Title: Pseudomonas aeruginosa Uncharacterized AAA domain-containing protein ycf46 (PA0657)

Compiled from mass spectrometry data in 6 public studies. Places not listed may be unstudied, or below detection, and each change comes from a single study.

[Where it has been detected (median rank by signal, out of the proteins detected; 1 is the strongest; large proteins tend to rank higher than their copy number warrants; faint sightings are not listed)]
• cultured cells; rank 2100 of 3800 (5 studies, 1800 to 2200)
• cultured cells (Pseudomonas aeruginosa with Pseudomonas phage phiKZ); rank 2300 of 3300 (1 study)

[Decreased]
• carbenicillin (4 h) vs untreated 4 h control, in Pseudomonas aeruginosa clinical isolate LESB58 grown in cation-adjusted Mueller-Hinton broth: 1.6-fold (n=4)